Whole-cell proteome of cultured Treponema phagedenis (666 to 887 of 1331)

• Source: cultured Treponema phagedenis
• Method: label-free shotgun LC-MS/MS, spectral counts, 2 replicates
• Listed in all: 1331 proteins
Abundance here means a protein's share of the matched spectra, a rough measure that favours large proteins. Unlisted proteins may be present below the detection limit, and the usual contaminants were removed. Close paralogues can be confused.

rank,gene,protein id,name,share (%)
666,potA,A0A0B7GZQ2,Spermidine/putrescine import ATP-binding protein PotA,0.04
667,FUT82_07670,A0A0B7H026,Bifunctional oligoribonuclease/PAP phosphatase NrnA,0.04
668,purD,A0A0B7GZP3,Phosphoribosylamine--glycine ligase,0.04
669,FUT82_05910,A0AAE6ISS7,Helix-turn-helix domain-containing protein,0.04
670,FUT82_10530,A0A0B7GU03,GntR family transcriptional regulator,0.04
671,TPHV1_200026,A0A0B7GYI8,"ABC transporter, ATP-binding protein",0.04
672,TPHV1_20236,A0A0B7GSS7,NYN domain-containing protein,0.04
673,FUT82_15525,A0AAE6M7Y0,HmuY protein,0.04
674,hsdM,A0A0B7GXG6,site-specific DNA-methyltransferase (adenine-specific),0.04
675,FUT82_09550,A0A0B7GY95,ABC transporter permease,0.04
676,dnaQ,A0A0B7GYG6,3'-5' exonuclease,0.04
677,truB,A0A0B7GYY1,tRNA pseudouridine synthase B,0.038
678,slyD,A0A0B7GZK9,Peptidyl-prolyl cis-trans isomerase,0.038
679,rplX,A0A0B7H208,Large ribosomal subunit protein uL24,0.038
680,rsmI,A0AAF1DBF5,Ribosomal RNA small subunit methyltransferase I,0.038
681,FUT82_13770,A0A0B7GQJ2,Uncharacterized protein,0.038
682,rplP,A0A0B7GX64,Large ribosomal subunit protein uL16,0.038
683,FUT82_16260,A0AAE6IWP8,Xanthine dehydrogenase family protein molybdopterin-binding subunit,0.038
684,infC,A0A0B7H244,Translation initiation factor IF-3,0.038
685,FUT82_08315,A0A0B7H0C1,"ABC transporter, substrate-binding protein, family 3",0.038
686,FUT82_07375,A0A0B7GVX5,HutD family protein,0.038
687,A0A0B7GYC3,A0A0B7GYC3,"Efflux ABC transporter, permease protein",0.038
688,mreC,A0A0B7GW27,Cell shape-determining protein MreC,0.038
689,FUT82_05695,A0AAE6M798,Outer membrane protein beta-barrel domain-containing protein,0.038
690,TPHV1_510047,A0A0B7H180,Cobalt transport protein,0.038
691,murF,A0AAE6IUV5,UDP-N-acetylmuramoyl-tripeptide--D-alanyl-D-alanine ligase,0.038
692,FUT82_07555,A0A0B7GVT5,ABC transporter permease,0.038
693,rpsP,A0A0B7GYM5,Small ribosomal subunit protein bS16,0.038
694,rpsI,A0A0B7GPX1,Small ribosomal subunit protein uS9,0.038
695,FUT82_03945,A0A0B7GRS4,Uridylate kinase,0.038
696,ptsH,A0A0B7GXP8,Phosphocarrier protein HPr,0.038
697,FUT82_16560,A0AAE6IWF3,Lipoprotein,0.038
698,FUT82_07245,A0A0B7GP72,Nitroreductase family protein,0.038
699,TPHV1_40093,A0A0B7H035,Uncharacterized protein,0.038
700,FUT82_07175,A0A0B7GTN9,Lipoprotein,0.038
701,xseA,A0A0B7GQH9,Exodeoxyribonuclease 7 large subunit,0.038
702,FUT82_00960,A0A0B7GYV5,Aldo/keto reductase,0.038
703,FUT82_13135,A0AAE6IV23,Fibronectin-binding domain-containing protein,0.036
704,secG,A0A0B7GQC7,Protein-export membrane protein SecG,0.036
705,FUT82_16500,A0A0B7GV18,Glycosyltransferase,0.036
706,TPHV1_400005,A0A0B7GVJ5,"Acetyltransferase, GNAT family",0.036
707,FUT82_15075,A0A0B7GTP3,HlyC/CorC family transporter,0.036
708,yugG,A0A0B7GUB1,Uncharacterized HTH-type transcriptional regulator YugG,0.036
709,FUT82_07410,A0A0B7GYE4,HEAT repeat domain-containing protein,0.036
710,FUT82_06630,A0A0B7GQG5,DEAD/DEAH box helicase,0.036
711,FUT82_13820,A0A0B7GT47,Uncharacterized protein,0.036
712,ispE,A0A0B7GUZ6,4-diphosphocytidyl-2-C-methyl-D-erythritol kinase,0.036
713,FUT82_04270,A0AAE6IS66,Ig-like domain-containing protein,0.036
714,ppk,A0A0B7GVB7,Polyphosphate kinase,0.036
715,FUT82_05580,A0AAE6ISN8,ABC transporter ATP-binding protein,0.036
716,rnc,A0A0B7GZ00,Ribonuclease 3,0.036
717,TPHV1_80058,A0A0B7H237,"Dehydrogenase, FMN-dependent",0.036
718,FUT82_07570,A0A0B7H050,Methyltransferase,0.036
719,FUT82_13680,A0A0B7GT74,Uncharacterized protein,0.036
720,ruvA,A0A0B7GU66,Holliday junction branch migration complex subunit RuvA,0.036
721,FUT82_07585,A0A0B7GYC1,FMN-binding protein,0.034
722,FUT82_00625,A0A0B7GUH7,phosphoserine phosphatase,0.034
723,FUT82_08455,A0A0B7H094,DUF6933 domain-containing protein,0.034
724,pdxK,A0A0B7GWD6,pyridoxal kinase,0.034
725,gne,A0A0B7GSC4,NAD-dependent epimerase/dehydratase family protein,0.034
726,purN,A0A0B7GRV5,Phosphoribosylglycinamide formyltransferase,0.034
727,ybeY,A0A0B7GTA1,Endoribonuclease YbeY,0.034
728,lemA,A0A0B7H0X4,LemA family protein,0.034
729,recN,A0A0B7GVC1,DNA repair protein RecN,0.034
730,FUT82_05405,A0A0B7GX52,MBL fold metallo-hydrolase,0.034
731,FUT82_16225,A0A0B7GZH8,Phosphotransferase,0.034
732,FUT82_16400,A0A0B7GUD7,GTP cyclohydrolase 1 type 2 homolog,0.034
733,FUT82_06230,A0A0B7GR35,"Hydrolase, TatD family",0.034
734,FUT82_01155,A0AAE6IRK4,Methyl-accepting chemotaxis protein,0.034
735,FUT82_03590,A0A0B7GY65,Lipoprotein,0.034
736,yggP,A0A0B7GXW2,Putative dehydrogenase,0.034
737,mtlA,A0A0B7H307,PTS system mannitol-specific EIICBA component,0.034
738,fruK,A0A0B7GSE7,1-phosphofructokinase,0.034
739,FUT82_12900,A0AAE6IWZ2,U32 family peptidase,0.034
740,ntpR,A0A0B7H0V9,gamma-glutamyl-gamma-aminobutyrate hydrolase,0.034
741,aapP,A0A0B7GY86,Amino-acid transporter subunit ATP-binding component of ABC superfamily,0.034
742,TPHV1_70077,A0A0B7GX06,N-acetylmuramoyl-L-alanine amidase,0.034
743,FUT82_10920,A0A0B7GQE9,Lytic transglycosylase domain-containing protein,0.034
744,recR,A0A0B7GYQ1,Recombination protein RecR,0.034
745,TPHV1_10301,A0A0B7GQC5,Translocation and assembly module TamB C-terminal domain-containing protein,0.034
746,FUT82_00125,A0A0B7GTY2,Glycosyltransferase,0.032
747,mgtE,A0AAE6M6E6,Magnesium transporter MgtE,0.032
748,FUT82_16415,A0A0B7GZK3,Uncharacterized protein,0.032
749,FUT82_12855,A0A0B7H1U7,"ABC transporter, solute-binding protein",0.032
750,FUT82_15535,A0AAE6IW82,Lipoprotein,0.032
751,FUT82_11575,A0AAE6IUR6,Helicase XPB/Ssl2 N-terminal domain-containing protein,0.032
752,rbpD,A0A0B7GZV0,RNA-binding protein,0.032
753,SAMN04487977_11144,A0A1H9J282,V/A-type H+-transporting ATPase subunit B,0.032
754,lgt,A0A0B7GR49,Phosphatidylglycerol--prolipoprotein diacylglyceryl transferase,0.032
755,obg,A0A0B7H107,GTPase Obg,0.032
756,tsf,A0AA87TEG1,Elongation factor Ts,0.032
757,TPHV1_130083,A0A0B7GVS5,Methyl-accepting chemotaxis protein signaling domain protein,0.032
758,TPHV1_20008,A0A0B7GXX7,Uncharacterized protein,0.032
759,FUT82_00335,A0AAF1DBB1,Ketopantoate reductase family protein,0.032
760,TPHV1_70094,A0A0B7H2N5,Peptide-N-glycosidase F domain protein,0.032
761,FUT82_04540,A0A0B7GTJ1,Transcriptional coactivator p15 (PC4) C-terminal domain-containing protein,0.032
762,FUT82_04290,A0A0B7GVY7,ABC transporter ATP-binding protein/permease,0.032
763,FUT82_04500,A0A0B7GXT0,Transporter,0.032
764,livF,A0A0B7H0X0,Leucine/isoleucine/valine transporter subunit ATP-binding component of ABC superfamily,0.032
765,rpsS,A0A0B7H047,Small ribosomal subunit protein uS19,0.032
766,gatB,A0AA87TEE4,Aspartyl/glutamyl-tRNA(Asn/Gln) amidotransferase subunit B,0.032
767,A0A0B7GX78,A0A0B7GX78,Polyprenyl synthetase,0.032
768,aepY,A0AAE6M8U1,Phosphonopyruvate decarboxylase,0.032
769,FUT82_09350,A0A0B7GYC7,Uncharacterized protein,0.032
770,murB,A0A0B7GRS9,UDP-N-acetylenolpyruvoylglucosamine reductase,0.03
771,TPHV1_30148,A0A0B7GUT2,Uncharacterized protein,0.03
772,FUT82_13650,A0A0B7GWN1,Tetratricopeptide repeat protein,0.03
773,FUT82_11320,A0A0B7GQB0,HD domain-containing protein,0.03
774,FUT82_06470,A0A0B7GVV6,Fibronectin type III domain protein,0.03
775,FUT82_05250,A0A0B7GVR9,Glyoxalase family protein,0.03
776,trmB,A0A0B7H118,tRNA (guanine-N(7)-)-methyltransferase,0.03
777,livG,A0A0B7GW57,Leucine/isoleucine/valine transporter subunit ATP-binding component of ABC superfamily,0.03
778,FUT82_09340,A0AAE6IU26,Glutamyl-tRNA amidotransferase,0.03
779,FUT82_02760,A0AAE6IRK2,Uncharacterized protein,0.03
780,gcdC,A0A0B7GRN3,Biotin/lipoyl-binding protein,0.03
781,nagA,A0A0B7H168,N-acetylglucosamine-6-phosphate deacetylase,0.03
782,FUT82_15895,A0A0B7H2Z3,Uncharacterized protein,0.03
783,queD,A0A0B7GTC4,"6-carboxy-5,6,7,8-tetrahydropterin synthase",0.03
784,rpsL,A0AAE6ISP4,Small ribosomal subunit protein uS12,0.03
785,mnmE,A0A0B7GVC4,tRNA modification GTPase MnmE,0.03
786,HMPREF9195_01563,A0AA87NRA0,Flagellar hook protein FlgE,0.03
787,FUT82_01145,A0AAE6M8I4,Uncharacterized protein,0.03
788,FUT82_03480,A0A0B7H0T4,"ABC transporter, ATP-binding protein",0.03
789,FUT82_15290,A0A0B7GZ95,Response regulator receiver domain protein,0.03
790,coaBC,A0A0B7GVH2,Coenzyme A biosynthesis bifunctional protein CoaBC,0.03
791,coaX,A0A0B7GVM8,Type III pantothenate kinase,0.03
792,gyrA,A0AA87NPH2,DNA gyrase subunit A,0.03
793,FUT82_12800,A0A0B7H1V5,GerMN domain-containing protein,0.03
794,HMPREF9195_00897,A0AA87TFD1,PTS EIIA type-2 domain-containing protein,0.03
795,FUT82_04570,A0A0B7GUV0,Cupin domain protein,0.03
796,FUT82_13795,A0AAE6M7N8,Penicillin-binding protein activator LpoB,0.03
797,FUT82_04310,A0A0B7GYH7,Lipopolysaccharide transporter LptA,0.03
798,FUT82_14575,A0AAE6IVG4,DUF262 domain-containing protein,0.03
799,FUT82_12625,A0A0B7GRM3,"Hydrolase, NUDIX family",0.03
800,rdgB,A0A0B7GS41,dITP/XTP pyrophosphatase,0.03
801,FUT82_03080,A0AAE6M6U5,Beta-galactosidase,0.028
802,lolD,A0A0B7GVN0,ABC transporter ATP-binding protein,0.028
803,TPHV1_20037,A0A0B7GX66,Uncharacterized protein,0.028
804,FUT82_15200,A0AAE6IVP2,DNA topoisomerase (ATP-hydrolyzing),0.028
805,FUT82_06375,A0A0B7GQQ6,PTS sugar transporter subunit IIA,0.028
806,FUT82_09785,A0AAE6IU78,Flagellar hook-associated protein 3,0.028
807,recF,A0AAE6IR10,DNA replication and repair protein RecF,0.028
808,FUT82_11425,A0A0B7GT59,AAA family ATPase,0.028
809,FUT82_09695,A0AAE6ITX7,HAMP domain-containing protein,0.028
810,TPHV1_20176,A0A0B7GSN2,Putative metal transport system ATP-binding protein TP_0035,0.028
811,FUT82_05505,A0A0B7GUL0,DUF2804 family protein,0.028
812,FUT82_03095,A0AAE6IRT0,diguanylate cyclase,0.028
813,FUT82_07760,A0AAE6ITF2,HAD family hydrolase,0.028
814,TPHV1_230013,A0A0B7GZ48,Pseudouridine synthase,0.028
815,khpA,A0A0B7GW64,RNA-binding protein KhpA,0.028
816,FUT82_05265,A0A0B7GTB5,Uncharacterized protein,0.028
817,fliG,A0A0B7GV22,Flagellar motor switch protein FliG,0.028
818,TPHV1_30062,A0A0B7GX59,Uncharacterized protein,0.028
819,FUT82_03930,A0A0B7GXE2,"C4-type zinc finger protein, DksA/TraR family",0.028
820,rpmG,A0A0B7GYU0,Large ribosomal subunit protein bL33,0.028
821,FUT82_10500,A0AAE6IWA6,Pseudouridine synthase,0.028
822,FUT82_12260,A0AAE6M7N0,Hpt domain-containing protein,0.028
823,FUT82_16230,A0AAE6IW51,Outer membrane lipoprotein carrier protein LolA,0.028
824,FUT82_09610,A0AAE6IU04,Uncharacterized protein,0.028
825,TPHV1_20174,A0A0B7GVQ4,Amidohydrolase,0.028
826,hslU,A0AA87NNZ1,ATP-dependent protease ATPase subunit HslU,0.028
827,der,A0A0B7GW83,GTPase Der,0.028
828,FUT82_13845,A0A0B7GUP8,"Hydrolase, alpha/beta domain protein",0.028
829,sbcD,A0AAE6M5Y0,Nuclease SbcCD subunit D,0.028
830,FUT82_14215,A0A0B7GV30,Prolyl oligopeptidase family serine peptidase,0.028
831,FUT82_06125,A0A0B7GQR7,DUF4912 domain-containing protein,0.028
832,dppF,A0A0B7GXA5,Dipeptide transporter ATP-binding component of ABC superfamily,0.028
833,ygeX,A0A0B7GRS5,Diaminopropionate ammonia-lyase,0.028
834,FUT82_10520,A0A0B7GZN1,Uncharacterized protein,0.028
835,TPHV1_170020,A0A0B7GRQ1,PHP domain protein,0.026
836,FUT82_03580,A0A0B7GZY7,Inner membrane protein CreD,0.026
837,folK,A0A0B7H164,2-amino-4-hydroxy-6-hydroxymethyldihydropteridine pyrophosphokinase,0.026
838,TPHV1_30074,A0A0B7GU35,Cupin domain-containing protein,0.026
839,ispG,A0A0B7GXU9,4-hydroxy-3-methylbut-2-en-1-yl diphosphate synthase (flavodoxin),0.026
840,rpoZ,A0A0B7GZ33,DNA-directed RNA polymerase subunit omega,0.026
841,FUT82_02840,A0A0B7GXT1,Cell division protein ZapB,0.026
842,FUT82_10420,A0A0B7GTD6,Uncharacterized protein,0.026
843,FUT82_15960,A0AAE6IVX7,Class II aldolase/adducin family protein,0.026
844,HMPREF9195_01568,A0AA87NQV9,Flagellar motor switch protein FliM,0.026
845,TPHV1_20211,A0A0B7GSQ6,Uncharacterized protein,0.026
846,FUT82_06895,A0A0B7H1L6,DNA polymerase III domain protein,0.026
847,FUT82_07115,A0A0B7GUF3,"Chloride transporter, ClC family",0.026
848,TPHV1_90097,A0A0B7GYA3,Uncharacterized protein,0.026
849,HMPREF9195_02240,A0AA87NND5,34 kDa membrane antigen,0.026
850,TPHV1_10024,A0A0B7GUH8,Na/Pi-cotransporter II-like protein,0.026
851,FUT82_03685,A0A0B7GWK8,Putative glutamine transport system permease protein GlnP,0.026
852,FUT82_01135,A0AAE6IRZ9,Carbon-nitrogen family hydrolase,0.026
853,FUT82_12790,A0A0B7GXH4,(P)ppGpp synthetase,0.026
854,FUT82_08970,A0A0B7GY34,LacI family transcriptional regulator,0.026
855,FUT82_06060,A0A0B7GTU0,OmpA family protein,0.026
856,FUT82_09700,A0A0B7GVK9,FecR domain-containing protein,0.026
857,fmt,A0A0B7GZN4,Methionyl-tRNA formyltransferase,0.026
858,FUT82_02890,A0A0B7H2V4,shikimate dehydrogenase (NADP(+)),0.026
859,rimP,A0A0B7GYX6,Ribosome maturation factor RimP,0.026
860,FUT82_06445,A0A0B7GVV1,V-type ATPase subunit,0.026
861,era,A0A0B7GUH5,GTPase Era,0.024
862,rpsJ,A0A0B7H053,Small ribosomal subunit protein uS10,0.024
863,TPHV1_270005,A0A0B7GU97,LysM domain protein,0.024
864,lptB,A0A0B7GXN9,Putative lipopolysaccharide transport protein B: ATP-binding component of ABC superfamily,0.024
865,FUT82_07525,A0AAE6M6S1,Factor H binding protein B domain-containing protein,0.024
866,FUT82_16900,A0AAE6IW78,Plasmid pRiA4b ORF-3 family protein,0.024
867,FUT82_12325,A0AAE6IUT0,HD domain-containing protein,0.024
868,TPHV1_40098,A0A0B7H040,"Glycosyltransferase, group 4 family",0.024
869,FUT82_11440,A0A0B7GYS9,Anti-sigma factor antagonist,0.024
870,FUT82_00185,A0A0B7GXS1,beta-N-acetylhexosaminidase,0.024
871,FUT82_11585,A0A0B7H1B7,DNA 3'-5' helicase,0.024
872,FUT82_14285,A0A0B7GS33,ABC transporter ATP-binding protein,0.024
873,hup,A0A0B7H1W1,DNA-binding protein HU,0.024
874,TPHV1_40147,A0A0B7GVE1,"Peptidase, U32 family",0.024
875,FUT82_10335,A0A0B7GWH9,Ser/Thr phosphatase family protein,0.024
876,scpA,A0A0B7GYH5,Segregation and condensation protein A,0.024
877,rlmN,A0A0B7GXB7,Probable dual-specificity RNA methyltransferase RlmN,0.024
878,coaD,A0A0B7GTR9,Phosphopantetheine adenylyltransferase,0.024
879,FUT82_06530,A0A0B7GV15,Tetratricopeptide repeat protein,0.024
880,rpsZ,A0AAE6IW37,Small ribosomal subunit protein uS14,0.024
881,ssb,A0A0B7GTN6,Single-stranded DNA-binding protein,0.024
882,FUT82_05445,A0A0B7GYY3,DedA family protein,0.024
883,dhaL,A0A0B7H270,Dihydroxyacetone kinase subunit L,0.024
884,glnT,A0A0B7GUF9,Putative sodium/glutamine symporter GlnT,0.024
885,HMPREF9195_00911,A0AA87TGR8,"Glutamate synthase (NADPH), homotetrameric",0.024
886,FUT82_13830,A0A0B7GQ26,Nitroreductase,0.024
887,FUT82_03400,A0AAE6ISL3,Sodium/glutamate symporter,0.024